# Vitis vinifera Adenylyl cyclase-associated protein (VIT_03s0063g02500) [D7TQ10]

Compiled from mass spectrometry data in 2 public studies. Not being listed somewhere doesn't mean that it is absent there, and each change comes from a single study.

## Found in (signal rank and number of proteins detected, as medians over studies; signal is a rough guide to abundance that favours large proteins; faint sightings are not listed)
- leaf petiole (Vitis vinifera with Grapevine red blotch virus) | no. 840 of 4000 (1 study)
- young leaf | no. 880 of 2400 (1 study)
- young leaf (Vitis vinifera with Grapevine red blotch virus) | no. 970 of 2400 (1 study)
- leaf petiole | no. 1300 of 3900 (1 study)
- leaf (Vitis vinifera with Grapevine red blotch virus) | no. 1600 of 3000 (1 study)
- leaf | no. 1700 of 2900 (1 study)

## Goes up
- veraison vs pre-veraison, in berry mesocarp of Niagara Rosada grapevine: 1.9-fold (n=3)
- post-veraison vs pre-veraison, in berry mesocarp of Niagara Rosada grapevine: 2.1-fold (n=3)
- Grapevine red blotch virus infection vs non-infected, in leaf petioles of field-grown Gamay grapevines: 1.9-fold (n=3)